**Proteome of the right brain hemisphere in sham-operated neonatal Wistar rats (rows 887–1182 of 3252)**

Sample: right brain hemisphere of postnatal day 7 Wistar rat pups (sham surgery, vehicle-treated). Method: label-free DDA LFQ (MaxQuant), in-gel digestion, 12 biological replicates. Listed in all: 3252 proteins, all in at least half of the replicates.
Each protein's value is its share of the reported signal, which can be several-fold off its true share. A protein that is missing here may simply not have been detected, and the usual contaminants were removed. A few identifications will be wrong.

| Rank | Gene or accession | Abundance (ppm) | Found in |
| --- | --- | --- | --- |
| 887 | Usp7 | 170 | 12/12 |
| 888 | Rpl17 | 170 | 12/12 |
| 889 | XP_038949748.1 | 170 | 12/12 |
| 890 | NP_001099445.1 | 170 | 12/12 |
| 891 | NP_001164074.1 | 170 | 12/12 |
| 892 | Afdn | 170 | 12/12 |
| 893 | NP_036732.2 | 170 | 12/12 |
| 894 | Rpl18 | 170 | 12/12 |
| 895 | Ppme1 | 170 | 12/12 |
| 896 | XP_038941540.1 | 170 | 12/12 |
| 897 | Pfn2 | 170 | 12/12 |
| 898 | XP_006232986.1 | 170 | 12/12 |
| 899 | Ndufa10 | 170 | 12/12 |
| 900 | Crmp1 | 170 | 12/12 |
| 901 | NP_955418.1 | 170 | 12/12 |
| 902 | Pitpnm1 | 170 | 12/12 |
| 903 | Rps15 | 170 | 9/12 |
| 904 | Mt-co2 | 160 | 12/12 |
| 905 | XP_006246569.1 | 160 | 12/12 |
| 906 | Mpst | 160 | 12/12 |
| 907 | Ide | 160 | 12/12 |
| 908 | XP_038939618.1 | 160 | 9/12 |
| 909 | Ampd2 | 160 | 12/12 |
| 910 | Gnas | 160 | 12/12 |
| 911 | Exoc4 | 160 | 12/12 |
| 912 | Exoc7 | 160 | 12/12 |
| 913 | XP_038938943.1 | 160 | 12/12 |
| 914 | Pfn1 | 160 | 12/12 |
| 915 | Eif2s1 | 160 | 12/12 |
| 916 | NP_001020860.1 | 160 | 12/12 |
| 917 | NP_851606.3 | 160 | 12/12 |
| 918 | Rps16 | 160 | 12/12 |
| 919 | Lap3 | 160 | 12/12 |
| 920 | NP_001099180.2 | 160 | 12/12 |
| 921 | XP_006246954.1 | 160 | 12/12 |
| 922 | NP_001103022.1 | 160 | 12/12 |
| 923 | NP_001099183.1 | 160 | 12/12 |
| 924 | Grk2 | 160 | 12/12 |
| 925 | XP_038934242.1 | 160 | 12/12 |
| 926 | Osbpl1a | 160 | 12/12 |
| 927 | NP_001102210.1 | 160 | 12/12 |
| 928 | Ruvbl1 | 160 | 12/12 |
| 929 | Gsn | 160 | 12/12 |
| 930 | Psmb5 | 160 | 12/12 |
| 931 | NP_445916.1 | 160 | 12/12 |
| 932 | XP_006233291.1 | 160 | 12/12 |
| 933 | Pdia4 | 160 | 12/12 |
| 934 | Sae1 | 160 | 12/12 |
| 935 | Nme1 | 160 | 12/12 |
| 936 | NP_001101947.1 | 160 | 12/12 |
| 937 | Rpl11 | 160 | 12/12 |
| 938 | Tpt1 | 160 | 12/12 |
| 939 | NP_001155281.1 | 160 | 12/12 |
| 940 | Rplp1 | 160 | 12/12 |
| 941 | Stx12 | 160 | 12/12 |
| 942 | Nasp | 160 | 12/12 |
| 943 | Septin9 | 160 | 12/12 |
| 944 | Ca2 | 150 | 12/12 |
| 945 | Ivd | 150 | 12/12 |
| 946 | Rps18 | 150 | 12/12 |
| 947 | NP_001007603.1 | 150 | 12/12 |
| 948 | Atp2b3 | 150 | 12/12 |
| 949 | Get3 | 150 | 12/12 |
| 950 | Aldh1b1 | 150 | 12/12 |
| 951 | NP_001014793.1 | 150 | 12/12 |
| 952 | Uqcrfs1 | 150 | 12/12 |
| 953 | NP_001165550.1 | 150 | 12/12 |
| 954 | Dync1li2 | 150 | 12/12 |
| 955 | Rps20 | 150 | 12/12 |
| 956 | Eif3i | 150 | 12/12 |
| 957 | XP_006236473.1 | 150 | 12/12 |
| 958 | Psmb7 | 150 | 12/12 |
| 959 | XP_038935233.1 | 150 | 12/12 |
| 960 | Abi1 | 150 | 12/12 |
| 961 | XP_038952796.1 | 150 | 12/12 |
| 962 | NP_387502.1 | 150 | 12/12 |
| 963 | Flot2 | 150 | 12/12 |
| 964 | Aarsd1 | 150 | 12/12 |
| 965 | NP_001017374.2 | 150 | 12/12 |
| 966 | Arhgef2 | 150 | 12/12 |
| 967 | NP_001100279.1 | 150 | 12/12 |
| 968 | Qdpr | 150 | 12/12 |
| 969 | Vps52 | 150 | 12/12 |
| 970 | NP_001128170.1 | 150 | 12/12 |
| 971 | NP_001009419.1 | 150 | 12/12 |
| 972 | NP_001013982.1 | 150 | 12/12 |
| 973 | XP_233805.5 | 150 | 12/12 |
| 974 | Ahi1 | 150 | 12/12 |
| 975 | Lss | 150 | 12/12 |
| 976 | Rps17 | 150 | 12/12 |
| 977 | XP_006233495.1 | 150 | 12/12 |
| 978 | Pepd | 150 | 12/12 |
| 979 | XP_006252482.1 | 150 | 12/12 |
| 980 | Tfrc | 150 | 12/12 |
| 981 | XP_038938079.1 | 150 | 12/12 |
| 982 | NP_001034117.2 | 150 | 12/12 |
| 983 | XP_038943701.1 | 150 | 12/12 |
| 984 | XP_038948657.1 | 150 | 12/12 |
| 985 | XP_017446496.1 | 150 | 12/12 |
| 986 | XP_006247987.1 | 150 | 12/12 |
| 987 | NP_001178526.1 | 140 | 12/12 |
| 988 | XP_003751688.1 | 140 | 12/12 |
| 989 | Asrgl1 | 140 | 12/12 |
| 990 | NP_037219.2 | 140 | 12/12 |
| 991 | Ddah2 | 140 | 12/12 |
| 992 | Psmb2 | 140 | 12/12 |
| 993 | XP_017456117.1 | 140 | 12/12 |
| 994 | XP_006255682.1 | 140 | 12/12 |
| 995 | Mtpn | 140 | 12/12 |
| 996 | XP_008768208.1 | 140 | 12/12 |
| 997 | NP_001102337.2 | 140 | 12/12 |
| 998 | NP_001101144.1 | 140 | 12/12 |
| 999 | Rpl10 | 140 | 12/12 |
| 1000 | Arrb1 | 140 | 12/12 |
| 1001 | Serpinh1 | 140 | 12/12 |
| 1002 | NP_001100057.1 | 140 | 12/12 |
| 1003 | XP_017454298.1 | 140 | 12/12 |
| 1004 | Elavl4 | 140 | 12/12 |
| 1005 | Cds2 | 140 | 12/12 |
| 1006 | Acaa2 | 140 | 12/12 |
| 1007 | Nos1 | 140 | 12/12 |
| 1008 | Ndufa9 | 140 | 12/12 |
| 1009 | Rad23b | 140 | 12/12 |
| 1010 | Mpp2 | 140 | 12/12 |
| 1011 | NP_071990.2 | 140 | 12/12 |
| 1012 | Agap2 | 140 | 12/12 |
| 1013 | XP_038947154.1 | 140 | 12/12 |
| 1014 | Glod4 | 140 | 12/12 |
| 1015 | Sgta | 140 | 12/12 |
| 1016 | Eif5 | 140 | 12/12 |
| 1017 | Ntrk2 | 140 | 12/12 |
| 1018 | XP_038941004.1 | 140 | 12/12 |
| 1019 | Necap1 | 140 | 12/12 |
| 1020 | Hsd17b10 | 140 | 12/12 |
| 1021 | Pgrmc1 | 140 | 12/12 |
| 1022 | Anxa2 | 140 | 12/12 |
| 1023 | XP_017452259.1 | 140 | 12/12 |
| 1024 | XP_038960829.1 | 140 | 12/12 |
| 1025 | Arl6ip5 | 140 | 12/12 |
| 1026 | XP_038966288.1 | 140 | 12/12 |
| 1027 | Syn3 | 140 | 12/12 |
| 1028 | XP_006243731.1 | 140 | 12/12 |
| 1029 | XP_002728336.1 | 140 | 12/12 |
| 1030 | Nploc4 | 140 | 12/12 |
| 1031 | Cul5 | 140 | 12/12 |
| 1032 | Fkbp4 | 140 | 12/12 |
| 1033 | Pip5k1c | 140 | 11/12 |
| 1034 | Hnrnpdl | 140 | 12/12 |
| 1035 | Lta4h | 140 | 12/12 |
| 1036 | Cotl1 | 130 | 12/12 |
| 1037 | Prkar1a | 130 | 12/12 |
| 1038 | Psmb6 | 130 | 12/12 |
| 1039 | Apex1 | 130 | 12/12 |
| 1040 | Eif3e | 130 | 12/12 |
| 1041 | Fyn | 130 | 12/12 |
| 1042 | NP_001029306.1 | 130 | 12/12 |
| 1043 | Gatm | 130 | 12/12 |
| 1044 | NP_037038.1 | 130 | 12/12 |
| 1045 | Mbp | 130 | 10/12 |
| 1046 | Dctn4 | 130 | 12/12 |
| 1047 | XP_038943479.1 | 130 | 12/12 |
| 1048 | Prkar1b | 130 | 12/12 |
| 1049 | Cadm4 | 130 | 12/12 |
| 1050 | Fkbp8 | 130 | 12/12 |
| 1051 | NP_001001508.2 | 130 | 12/12 |
| 1052 | Metap2 | 130 | 12/12 |
| 1053 | Elp2 | 130 | 12/12 |
| 1054 | XP_038961933.1 | 130 | 12/12 |
| 1055 | Baiap2 | 130 | 12/12 |
| 1056 | XP_006252866.1 | 130 | 12/12 |
| 1057 | XP_006231408.1 | 130 | 12/12 |
| 1058 | NP_001101141.1 | 130 | 12/12 |
| 1059 | NP_113817.2 | 130 | 12/12 |
| 1060 | Ccdc47 | 130 | 12/12 |
| 1061 | XP_038940439.1 | 130 | 12/12 |
| 1062 | NP_058978.2 | 130 | 12/12 |
| 1063 | NP_001025194.1 | 130 | 12/12 |
| 1064 | Nrxn3 | 130 | 12/12 |
| 1065 | XP_008762807.1 | 130 | 12/12 |
| 1066 | NP_001100388.1 | 130 | 12/12 |
| 1067 | Isoc1 | 130 | 12/12 |
| 1068 | NP_037051.2 | 130 | 12/12 |
| 1069 | Cdk5 | 130 | 12/12 |
| 1070 | Ptges3 | 130 | 12/12 |
| 1071 | Ptgds | 130 | 12/12 |
| 1072 | Rasgrp2 | 130 | 12/12 |
| 1073 | Gucy1b1 | 130 | 12/12 |
| 1074 | Prdx4 | 130 | 12/12 |
| 1075 | Dpp7 | 130 | 12/12 |
| 1076 | Cdh2 | 130 | 12/12 |
| 1077 | Edc4 | 130 | 12/12 |
| 1078 | XP_038934469.1 | 130 | 12/12 |
| 1079 | XP_038949025.1 | 130 | 12/12 |
| 1080 | Ppm1a | 130 | 12/12 |
| 1081 | Ap3m2 | 130 | 12/12 |
| 1082 | Psmb3 | 130 | 12/12 |
| 1083 | Pafah1b3 | 130 | 12/12 |
| 1084 | NP_445878.1 | 130 | 12/12 |
| 1085 | NP_446209.1 | 130 | 12/12 |
| 1086 | XP_038942280.1 | 130 | 12/12 |
| 1087 | XP_038952067.1 | 130 | 12/12 |
| 1088 | Ndrg1 | 130 | 12/12 |
| 1089 | NP_001099946.1 | 120 | 12/12 |
| 1090 | NP_001128359.1 | 120 | 12/12 |
| 1091 | XP_038943073.1 | 120 | 12/12 |
| 1092 | Usp15 | 120 | 12/12 |
| 1093 | Psip1 | 120 | 12/12 |
| 1094 | NP_037098.1 | 120 | 12/12 |
| 1095 | Lxn | 120 | 12/12 |
| 1096 | NP_001101954.1 | 120 | 12/12 |
| 1097 | Mug1 | 120 | 12/12 |
| 1098 | Map1s | 120 | 12/12 |
| 1099 | XP_006248839.1 | 120 | 12/12 |
| 1100 | Slc6a1 | 120 | 12/12 |
| 1101 | NP_001291463.1 | 120 | 11/12 |
| 1102 | Vapb | 120 | 12/12 |
| 1103 | Lancl1 | 120 | 12/12 |
| 1104 | Cpd | 120 | 12/12 |
| 1105 | NP_001101382.1 | 120 | 12/12 |
| 1106 | NP_001099702.1 | 120 | 12/12 |
| 1107 | XP_017444895.1 | 120 | 12/12 |
| 1108 | Cops3 | 120 | 12/12 |
| 1109 | NP_001120791.2 | 120 | 12/12 |
| 1110 | XP_038957994.1 | 120 | 12/12 |
| 1111 | Acadl | 120 | 12/12 |
| 1112 | Mif | 120 | 12/12 |
| 1113 | NP_001100171.1 | 120 | 12/12 |
| 1114 | Itgb1 | 120 | 12/12 |
| 1115 | Gps1 | 120 | 12/12 |
| 1116 | NP_001093946.1 | 120 | 12/12 |
| 1117 | Napa | 120 | 12/12 |
| 1118 | XP_038950865.1 | 120 | 12/12 |
| 1119 | NP_001099403.1 | 120 | 12/12 |
| 1120 | NP_001099958.2 | 120 | 12/12 |
| 1121 | Sgip1 | 120 | 12/12 |
| 1122 | Gabbr1 | 120 | 12/12 |
| 1123 | NP_001102288.1 | 120 | 12/12 |
| 1124 | XP_038951472.1 | 120 | 12/12 |
| 1125 | Exoc3 | 120 | 12/12 |
| 1126 | Rbmx | 120 | 12/12 |
| 1127 | Rpl19 | 120 | 12/12 |
| 1128 | Rabggta | 120 | 12/12 |
| 1129 | Exoc8 | 120 | 12/12 |
| 1130 | XP_006254985.1 | 120 | 12/12 |
| 1131 | Hsd17b12 | 120 | 12/12 |
| 1132 | Stub1 | 120 | 12/12 |
| 1133 | Tecr | 120 | 12/12 |
| 1134 | Nceh1 | 120 | 12/12 |
| 1135 | Rps14 | 120 | 12/12 |
| 1136 | Snca | 120 | 12/12 |
| 1137 | Mark1 | 120 | 12/12 |
| 1138 | Fth1 | 120 | 12/12 |
| 1139 | Acsl4 | 120 | 12/12 |
| 1140 | Slc25a11 | 120 | 12/12 |
| 1141 | Arl3 | 120 | 12/12 |
| 1142 | Pld3 | 120 | 12/12 |
| 1143 | XP_006236004.1 | 120 | 12/12 |
| 1144 | Brox | 120 | 12/12 |
| 1145 | XP_008761946.1 | 120 | 12/12 |
| 1146 | Farsa | 110 | 12/12 |
| 1147 | XP_038937397.1 | 110 | 12/12 |
| 1148 | NP_001128454.1 | 110 | 12/12 |
| 1149 | XP_006250351.1 | 110 | 12/12 |
| 1150 | NP_001011996.1 | 110 | 12/12 |
| 1151 | Rpl21 | 110 | 12/12 |
| 1152 | NP_001102452.2 | 110 | 12/12 |
| 1153 | Acsl1 | 110 | 12/12 |
| 1154 | Pdlim5 | 110 | 12/12 |
| 1155 | Eif3g | 110 | 12/12 |
| 1156 | XP_038934669.1 | 110 | 12/12 |
| 1157 | Pak1 | 110 | 12/12 |
| 1158 | NP_001101618.1 | 110 | 12/12 |
| 1159 | Ykt6 | 110 | 12/12 |
| 1160 | Adprh | 110 | 12/12 |
| 1161 | Grm5 | 110 | 12/12 |
| 1162 | NP_001100472.1 | 110 | 12/12 |
| 1163 | Vcan | 110 | 12/12 |
| 1164 | Rpl27 | 110 | 11/12 |
| 1165 | Mat2a | 110 | 12/12 |
| 1166 | XP_008769724.1 | 110 | 12/12 |
| 1167 | XP_001055738.1 | 110 | 12/12 |
| 1168 | Arf5 | 110 | 12/12 |
| 1169 | Acox1 | 110 | 12/12 |
| 1170 | Nmt1 | 110 | 12/12 |
| 1171 | Atad3a | 110 | 12/12 |
| 1172 | XP_038956745.1 | 110 | 12/12 |
| 1173 | NP_620244.1 | 110 | 12/12 |
| 1174 | NP_068530.1 | 110 | 12/12 |
| 1175 | Sugt1 | 110 | 12/12 |
| 1176 | XP_038968385.1 | 110 | 12/12 |
| 1177 | Ube2d2 | 110 | 12/12 |
| 1178 | Etf1 | 110 | 12/12 |
| 1179 | Eif3h | 110 | 12/12 |
| 1180 | Rnh1 | 110 | 12/12 |
| 1181 | XP_038962655.1 | 110 | 12/12 |
| 1182 | Mtor | 110 | 12/12 |